GLYMA_19G007700 Carbonic anhydrase, Glycine max [I1N5Q8]

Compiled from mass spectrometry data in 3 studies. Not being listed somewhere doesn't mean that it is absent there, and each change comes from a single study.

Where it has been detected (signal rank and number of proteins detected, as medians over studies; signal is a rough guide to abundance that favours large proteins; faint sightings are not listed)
- leaf  rank 12 of 1800 (3 studies, 8 to 110)
- leaf (Glycine max with Tetranychus urticae)  rank 110 of 840 (1 study)

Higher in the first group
- leaves of soybean plants (Glycine max) | Tetranychus urticae infestation (21 days) vs not infested | quantified only in infested 21 days (n=3)